## ube2d1a – E2 ubiquitin-conjugating enzyme in Danio rerio [Q6PC58]

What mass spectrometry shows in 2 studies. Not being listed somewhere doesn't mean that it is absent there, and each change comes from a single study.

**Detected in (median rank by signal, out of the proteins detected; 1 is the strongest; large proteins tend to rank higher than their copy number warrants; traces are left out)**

larval trunk [no. 2200 of 5700 (1 study)]

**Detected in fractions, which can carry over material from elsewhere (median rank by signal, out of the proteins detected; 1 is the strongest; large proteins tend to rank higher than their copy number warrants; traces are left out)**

lens, cortex [no. 340 of 1600 (1 study)]
lens, nucleus [no. 390 of 1500 (1 study)]